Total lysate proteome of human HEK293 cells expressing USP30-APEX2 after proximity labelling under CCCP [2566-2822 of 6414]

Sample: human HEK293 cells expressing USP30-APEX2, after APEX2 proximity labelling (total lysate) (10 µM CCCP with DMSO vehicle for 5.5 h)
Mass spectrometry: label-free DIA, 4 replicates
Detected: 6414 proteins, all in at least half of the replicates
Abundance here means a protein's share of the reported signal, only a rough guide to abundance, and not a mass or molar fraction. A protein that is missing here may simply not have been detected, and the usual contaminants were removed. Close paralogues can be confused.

2566. IFIT5, Interferon-induced protein with tetratricopeptide repeats 5 [46 ppm]
2567. COIL, Coilin [46 ppm]
2568. DYNC1LI2, Cytoplasmic dynein 1 light intermediate chain 2 [46 ppm]
2569. ABCF3, ATP-binding cassette sub-family F member 3 [46 ppm]
2570. LAMTOR4, Ragulator complex protein LAMTOR4 [46 ppm]
2571. TMEM230, Transmembrane protein 230 [46 ppm]
2572. CARS2, Probable cysteine--tRNA ligase, mitochondrial [46 ppm]
2573. RGPD3, RanBP2-like and GRIP domain-containing protein 3 [46 ppm]
2574. MGA, MAX gene-associated protein [46 ppm]
2575. CYFIP1, Cytoplasmic FMR1-interacting protein 1 [46 ppm]
2576. BRAT1, Integrator complex assembly factor BRAT1 [46 ppm]
2577. MRPS25, Small ribosomal subunit protein mS25 [46 ppm]
2578. OGFOD1, Prolyl 3-hydroxylase OGFOD1 [46 ppm]
2579. ZCCHC8, Zinc finger CCHC domain-containing protein 8 [46 ppm]
2580. SCD5, Stearoyl-CoA desaturase 5 [46 ppm]
2581. ZC3H4, Zinc finger CCCH domain-containing protein 4 [46 ppm]
2582. PPP1R14C, Protein phosphatase 1 regulatory subunit 14C [46 ppm]
2583. DCAF1, DDB1- and CUL4-associated factor 1 [46 ppm]
2584. MMTAG2, Multiple myeloma tumor-associated protein 2 [46 ppm]
2585. NCAPG2, Condensin-2 complex subunit G2 [46 ppm]
2586. FSD1, Fibronectin type III and SPRY domain-containing protein 1 [46 ppm]
2587. MRPL21, Large ribosomal subunit protein bL21m [46 ppm]
2588. THUMPD3, tRNA (guanine(6)-N(2))-methyltransferase THUMP3 [46 ppm]
2589. KIAA1143, Uncharacterized protein KIAA1143 [46 ppm]
2590. CTR9, RNA polymerase-associated protein CTR9 homolog [46 ppm]
2591. ASAH1, Acid ceramidase [46 ppm]
2592. GGA1, ADP-ribosylation factor-binding protein GGA1 [46 ppm]
2593. PAXBP1, PAX3- and PAX7-binding protein 1 [45 ppm]
2594. PEX5, Peroxisomal targeting signal 1 receptor [45 ppm]
2595. NEMP1, Nuclear envelope integral membrane protein 1 [45 ppm]
2596. GINS2, DNA replication complex GINS protein PSF2 [45 ppm]
2597. STAT1, Signal transducer and activator of transcription 1-alpha/beta [45 ppm]
2598. HSDL2, Hydroxysteroid dehydrogenase-like protein 2 [45 ppm]
2599. POLR1G, DNA-directed RNA polymerase I subunit RPA34 [45 ppm]
2600. ACSF3, Malonate--CoA ligase ACSF3, mitochondrial [45 ppm]
2601. MTA1, Metastasis-associated protein MTA1 [45 ppm]
2602. ABHD10, Palmitoyl-protein thioesterase ABHD10, mitochondrial [45 ppm]
2603. PUS7, Pseudouridylate synthase 7 homolog [45 ppm]
2604. FAM120A, Constitutive coactivator of PPAR-gamma-like protein 1 [45 ppm]
2605. GTF2B, Transcription initiation factor IIB [45 ppm]
2606. PIP4K2A, Phosphatidylinositol 5-phosphate 4-kinase type-2 alpha [45 ppm]
2607. MSH3, DNA mismatch repair protein Msh3 [45 ppm]
2608. RAB13, Ras-related protein Rab-13 [45 ppm]
2609. ARMC1, Armadillo repeat-containing protein 1 [45 ppm]
2610. NCDN, Neurochondrin [45 ppm]
2611. SEPTIN8, Septin-8 [45 ppm]
2612. BIRC6, Dual E2 ubiquitin-conjugating enzyme/E3 ubiquitin-protein ligase BIRC6 [45 ppm]
2613. PBRM1, Protein polybromo-1 [45 ppm]
2614. ATXN2, Ataxin-2 [45 ppm]
2615. AFDN, Afadin [45 ppm]
2616. MXRA7, Matrix-remodeling-associated protein 7 [45 ppm]
2617. HLA-A, HLA class I histocompatibility antigen, A alpha chain [45 ppm]
2618. GTF3C5, General transcription factor 3C polypeptide 5 [45 ppm]
2619. ASH2L, Set1/Ash2 histone methyltransferase complex subunit ASH2 [45 ppm]
2620. NDC1, Nucleoporin NDC1 [45 ppm]
2621. ROCK2, Rho-associated protein kinase 2 [45 ppm]
2622. PEG10, Retrotransposon-derived protein PEG10 [45 ppm]
2623. LCLAT1, Lysocardiolipin acyltransferase 1 [45 ppm]
2624. SLC7A1, High affinity cationic amino acid transporter 1 [45 ppm]
2625. PI4K2A, Phosphatidylinositol 4-kinase type 2-alpha [45 ppm]
2626. EMC8, ER membrane protein complex subunit 8 [45 ppm]
2627. CD276, CD276 antigen [44 ppm]
2628. ELP2, Elongator complex protein 2 [44 ppm]
2629. NFU1, NFU1 iron-sulfur cluster scaffold homolog, mitochondrial [44 ppm]
2630. RBM20, RNA-binding protein 20 [44 ppm]
2631. GINS4, DNA replication complex GINS protein SLD5 [44 ppm]
2632. TMEM11, Transmembrane protein 11, mitochondrial [44 ppm]
2633. POLR2G, DNA-directed RNA polymerase II subunit RPB7 [44 ppm]
2634. ALKBH5, RNA demethylase ALKBH5 [44 ppm]
2635. DENND6A, Protein DENND6A [44 ppm]
2636. STK24, Serine/threonine-protein kinase 24 [44 ppm]
2637. DNAJB6, DnaJ homolog subfamily B member 6 [44 ppm]
2638. TACO1, Translational activator of cytochrome c oxidase 1 [44 ppm]
2639. ARF6, ADP-ribosylation factor 6 [44 ppm]
2640. RPP25L, Ribonuclease P protein subunit p25-like protein [44 ppm]
2641. YLPM1, YLP motif-containing protein 1 [44 ppm]
2642. NTHL1, Endonuclease III-like protein 1 [44 ppm]
2643. GINS3, DNA replication complex GINS protein PSF3 [44 ppm]
2644. TRMT1L, tRNA (guanine(27)-N(2))-dimethyltransferase [44 ppm]
2645. ZNF512B, Zinc finger protein 512B [44 ppm]
2646. MRPL1, Large ribosomal subunit protein uL1m [44 ppm]
2647. CPPED1, Serine/threonine-protein phosphatase CPPED1 [44 ppm]
2648. LXN, Latexin [44 ppm]
2649. RBMXL1, RNA binding motif protein, X-linked-like-1 [44 ppm]
2650. PURB, Transcriptional regulator protein Pur-beta [44 ppm]
2651. BDH2, Dehydrogenase/reductase SDR family member 6 [44 ppm]
2652. WASL, Actin nucleation-promoting factor WASL [44 ppm]
2653. NT5C2, Cytosolic purine 5'-nucleotidase [44 ppm]
2654. STRN4, Striatin-4 [44 ppm]
2655. CEBPZ, CCAAT/enhancer-binding protein zeta [44 ppm]
2656. NSA2, Ribosome biogenesis protein NSA2 homolog [44 ppm]
2657. CDC23, Cell division cycle protein 23 homolog [44 ppm]
2658. FAR1, Fatty acyl-CoA reductase 1 [44 ppm]
2659. PLEKHA5, Pleckstrin homology domain-containing family A member 5 [44 ppm]
2660. MYH14, Myosin-14 [44 ppm]
2661. MSI1, RNA-binding protein Musashi homolog 1 [44 ppm]
2662. RSRC1, Serine/Arginine-related protein 53 [44 ppm]
2663. GNB1L, Guanine nucleotide-binding protein subunit beta-like protein 1 [44 ppm]
2664. SLC30A1, Proton-coupled zinc antiporter SLC30A1 [44 ppm]
2665. PLAA, Phospholipase A-2-activating protein [44 ppm]
2666. ALDH16A1, Aldehyde dehydrogenase family 16 member A1 [43 ppm]
2667. PODXL, Podocalyxin [43 ppm]
2668. LYN, Tyrosine-protein kinase Lyn [43 ppm]
2669. DTNA, Dystrobrevin alpha [43 ppm]
2670. SMARCA1, SWI/SNF-related matrix-associated actin-dependent regulator of chromatin subfamily A member 1 [43 ppm]
2671. PITHD1, PITH domain-containing protein 1 [43 ppm]
2672. ACOX1, Peroxisomal acyl-coenzyme A oxidase 1 [43 ppm]
2673. COG7, Conserved oligomeric Golgi complex subunit 7 [43 ppm]
2674. PRPSAP1, Phosphoribosyl pyrophosphate synthase-associated protein 1 [43 ppm]
2675. PHAX, Phosphorylated adapter RNA export protein [43 ppm]
2676. SBF1, Myotubularin-related protein 5 [43 ppm]
2677. FAM210A, Protein FAM210A [43 ppm]
2678. DHPS, Deoxyhypusine synthase [43 ppm]
2679. STAM, Signal transducing adapter molecule 1 [43 ppm]
2680. NIBAN2, Protein Niban 2 [43 ppm]
2681. PSME4, Proteasome activator complex subunit 4 [43 ppm]
2682. CLPX, ATP-dependent clpX-like chaperone, mitochondrial [43 ppm]
2683. KRI1, Protein KRI1 homolog [43 ppm]
2684. DICER1, Endoribonuclease Dicer [43 ppm]
2685. PCYT1A, Choline-phosphate cytidylyltransferase A [43 ppm]
2686. CCNK, Cyclin-K [43 ppm]
2687. CASK, Peripheral plasma membrane protein CASK [43 ppm]
2688. TMEM14C, Transmembrane protein 14C [43 ppm]
2689. SERF2, Small EDRK-rich factor 2 [43 ppm]
2690. RCOR1, REST corepressor 1 [43 ppm]
2691. NOP53, Ribosome biogenesis protein NOP53 [43 ppm]
2692. LTN1, E3 ubiquitin-protein ligase listerin [43 ppm]
2693. WDR6, tRNA (34-2'-O)-methyltransferase regulator WDR6 [43 ppm]
2694. RNF25, E3 ubiquitin-protein ligase RNF25 [43 ppm]
2695. AHNAK2, Protein AHNAK2 [43 ppm]
2696. PRTFDC1, Phosphoribosyltransferase domain-containing protein 1 [43 ppm, found in 2 of 4]
2697. AKAP8L, A-kinase anchor protein 8-like [43 ppm]
2698. HOXA13, Homeobox protein Hox-A13 [43 ppm]
2699. DDX52, Probable ATP-dependent RNA helicase DDX52 [43 ppm]
2700. YME1L1, ATP-dependent zinc metalloprotease YME1L1 [43 ppm]
2701. NOL7, U3 small nucleolar RNA-associated protein NOL7 [43 ppm]
2702. SCRIB, Protein scribble homolog [42 ppm]
2703. PTRHD1, Putative peptidyl-tRNA hydrolase PTRHD1 [42 ppm]
2704. BAIAP2L1, BAR/IMD domain-containing adapter protein 2-like 1 [42 ppm]
2705. COMMD2, COMM domain-containing protein 2 [42 ppm]
2706. METTL1, tRNA (guanine-N(7)-)-methyltransferase [42 ppm]
2707. FLII, Protein flightless-1 homolog [42 ppm]
2708. EHMT2, Histone-lysine N-methyltransferase EHMT2 [42 ppm]
2709. SAP30BP, SAP30-binding protein [42 ppm]
2710. POP1, Ribonucleases P/MRP protein subunit POP1 [42 ppm]
2711. FAH, Fumarylacetoacetase [42 ppm]
2712. ATP6AP2, Renin receptor [42 ppm]
2713. NELFCD, Negative elongation factor C/D [42 ppm]
2714. CDK5RAP3, CDK5 regulatory subunit-associated protein 3 [42 ppm]
2715. NCAPG, Condensin complex subunit 3 [42 ppm]
2716. STK39, STE20/SPS1-related proline-alanine-rich protein kinase [42 ppm]
2717. ELMOD2, ELMO domain-containing protein 2 [42 ppm]
2718. MRPL13, Large ribosomal subunit protein uL13m [42 ppm]
2719. ATP6V1D, V-type proton ATPase subunit D [42 ppm]
2720. PDK3, [Pyruvate dehydrogenase (acetyl-transferring)] kinase isozyme 3, mitochondrial [42 ppm]
2721. IBA57, Iron-sulfur cluster assembly factor IBA57, mitochondrial [42 ppm]
2722. RTCA, RNA 3'-terminal phosphate cyclase [42 ppm]
2723. NKAP, NF-kappa-B-activating protein [42 ppm]
2724. LIN28B, Protein lin-28 homolog B [42 ppm]
2725. CDC45, Cell division control protein 45 homolog [42 ppm]
2726. NR2F2, COUP transcription factor 2 [42 ppm]
2727. CYTH2, Cytohesin-2 [42 ppm]
2728. VPS13A, Intermembrane lipid transfer protein VPS13A [42 ppm]
2729. GSK3A, Glycogen synthase kinase-3 alpha [42 ppm]
2730. ABHD11, sn-1-specific diacylglycerol lipase ABHD11 [42 ppm]
2731. WASHC5, WASH complex subunit 5 [42 ppm]
2732. MAP1S, Microtubule-associated protein 1S [42 ppm]
2733. LCMT1, Leucine carboxyl methyltransferase 1 [42 ppm]
2734. TMEM123, Porimin [42 ppm]
2735. XPC, DNA repair protein complementing XP-C cells [42 ppm]
2736. GPC1, Glypican-1 [42 ppm]
2737. NR2C2AP, Nuclear receptor 2C2-associated protein [42 ppm]
2738. USP24, Ubiquitin carboxyl-terminal hydrolase 24 [42 ppm]
2739. UQCC1, Ubiquinol-cytochrome c reductase complex assembly factor 1 [42 ppm]
2740. ZNHIT2, Zinc finger HIT domain-containing protein 2 [41 ppm]
2741. HERC5, E3 ISG15--protein ligase HERC5 [41 ppm]
2742. SCAF4, SR-related and CTD-associated factor 4 [41 ppm]
2743. NOSIP, Nitric oxide synthase-interacting protein [41 ppm]
2744. PIGU, GPI-anchor transamidase component PIGU [41 ppm]
2745. STRN, Striatin [41 ppm]
2746. DNTTIP2, Deoxynucleotidyltransferase terminal-interacting protein 2 [41 ppm]
2747. EPS15, Epidermal growth factor receptor substrate 15 [41 ppm]
2748. PTP4A1, Protein tyrosine phosphatase type IVA 1 [41 ppm]
2749. PPP6R1, Serine/threonine-protein phosphatase 6 regulatory subunit 1 [41 ppm]
2750. TRIM65, E3 ubiquitin-protein ligase TRIM65 [41 ppm]
2751. MPHOSPH6, M-phase phosphoprotein 6 [41 ppm]
2752. C17orf75, Protein Njmu-R1 [41 ppm]
2753. CNNM3, Metal transporter CNNM3 [41 ppm]
2754. JAGN1, Protein jagunal homolog 1 [41 ppm]
2755. HDGFL3, Hepatoma-derived growth factor-related protein 3 [41 ppm]
2756. FLNC, Filamin-C [41 ppm]
2757. GALM, Galactose mutarotase [41 ppm]
2758. SDCBP, Syntenin-1 [41 ppm]
2759. NFKB2, Nuclear factor NF-kappa-B p100 subunit [41 ppm]
2760. CLASP1, CLIP-associating protein 1 [41 ppm]
2761. GOLT1B, Vesicle transport protein GOT1B [41 ppm]
2762. INPPL1, Phosphatidylinositol 3,4,5-trisphosphate 5-phosphatase 2 [41 ppm]
2763. GTF3C3, General transcription factor 3C polypeptide 3 [41 ppm]
2764. SMAP2, Stromal membrane-associated protein 2 [41 ppm]
2765. TMEM201, Transmembrane protein 201 [41 ppm]
2766. CENPB, Major centromere autoantigen B [41 ppm]
2767. SMARCD1, SWI/SNF-related matrix-associated actin-dependent regulator of chromatin subfamily D member 1 [41 ppm]
2768. NAB1, NGFI-A-binding protein 1 [41 ppm]
2769. PHF10, PHD finger protein 10 [41 ppm]
2770. ZMAT2, Zinc finger matrin-type protein 2 [41 ppm]
2771. WAPL, Wings apart-like protein homolog [41 ppm]
2772. COPS7B, COP9 signalosome complex subunit 7b [41 ppm]
2773. ANKFY1, Rabankyrin-5 [41 ppm]
2774. SEPHS2, Selenide, water dikinase 2 [41 ppm]
2775. SHPRH, E3 ubiquitin-protein ligase SHPRH [41 ppm]
2776. NDUFS6, NADH dehydrogenase [ubiquinone] iron-sulfur protein 6, mitochondrial [41 ppm]
2777. NFS1, Cysteine desulfurase [41 ppm]
2778. CCDC134, Coiled-coil domain-containing protein 134 [41 ppm]
2779. MLYCD, Malonyl-CoA decarboxylase, mitochondrial [41 ppm]
2780. TTC4, Tetratricopeptide repeat protein 4 [41 ppm]
2781. CCDC22, Coiled-coil domain-containing protein 22 [41 ppm]
2782. RETREG3, Reticulophagy regulator 3 [41 ppm]
2783. PRMT3, Protein arginine N-methyltransferase 3 [41 ppm]
2784. RAP1GDS1, Rap1 GTPase-GDP dissociation stimulator 1 [41 ppm]
2785. GMPR2, GMP reductase 2 [41 ppm]
2786. PPP4R2, Serine/threonine-protein phosphatase 4 regulatory subunit 2 [41 ppm]
2787. UBR5, E3 ubiquitin-protein ligase UBR5 [40 ppm]
2788. NCSTN, Nicastrin [40 ppm]
2789. FLYWCH2, FLYWCH family member 2 [40 ppm]
2790. PRKCA, Protein kinase C alpha type [40 ppm]
2791. CC2D1A, Coiled-coil and C2 domain-containing protein 1A [40 ppm]
2792. MRPL16, Large ribosomal subunit protein uL16m [40 ppm]
2793. ZNF622, Cytoplasmic 60S subunit biogenesis factor ZNF622 [40 ppm]
2794. DNAJC19, Mitochondrial import inner membrane translocase subunit TIM14 [40 ppm]
2795. LNPEP, Leucyl-cystinyl aminopeptidase [40 ppm]
2796. ALDH6A1, Methylmalonate-semialdehyde/malonate-semialdehyde dehydrogenase [acylating], mitochondrial [40 ppm]
2797. SCLY, Selenocysteine lyase [40 ppm]
2798. CHID1, Chitinase domain-containing protein 1 [40 ppm]
2799. AGFG1, Arf-GAP domain and FG repeat-containing protein 1 [40 ppm]
2800. SLC29A1, Equilibrative nucleoside transporter 1 [40 ppm]
2801. SMAD4, Mothers against decapentaplegic homolog 4 [40 ppm]
2802. CNOT2, CCR4-NOT transcription complex subunit 2 [40 ppm]
2803. SETD3, Actin-histidine N-methyltransferase [40 ppm]
2804. SGPL1, Sphingosine-1-phosphate lyase 1 [40 ppm]
2805. DNAJC10, DnaJ homolog subfamily C member 10 [40 ppm]
2806. PIGT, GPI-anchor transamidase component PIGT [40 ppm]
2807. ERGIC1, Endoplasmic reticulum-Golgi intermediate compartment protein 1 [40 ppm]
2808. DOCK9, Dedicator of cytokinesis protein 9 [40 ppm, found in 3 of 4]
2809. POLR3A, DNA-directed RNA polymerase III subunit RPC1 [40 ppm]
2810. SCRN1, Secernin-1 [40 ppm]
2811. RIF1, Telomere-associated protein RIF1 [40 ppm]
2812. JUP, Junction plakoglobin [40 ppm]
2813. STAG1, Cohesin subunit SA-1 [40 ppm]
2814. ARFIP1, Arfaptin-1 [40 ppm]
2815. ANO6, Anoctamin-6 [40 ppm]
2816. RBFOX2, RNA binding protein fox-1 homolog 2 [40 ppm]
2817. PATZ1, POZ-, AT hook-, and zinc finger-containing protein 1 [40 ppm]
2818. SDAD1, Protein SDA1 homolog [40 ppm]
2819. CHAF1A, Chromatin assembly factor 1 subunit A [40 ppm]
2820. BUD23, 18S rRNA (guanine-N(7))-methyltransferase [40 ppm]
2821. CHAMP1, Chromosome alignment-maintaining phosphoprotein 1 [40 ppm]
2822. PTCD1, Pentatricopeptide repeat-containing protein 1, mitochondrial [40 ppm]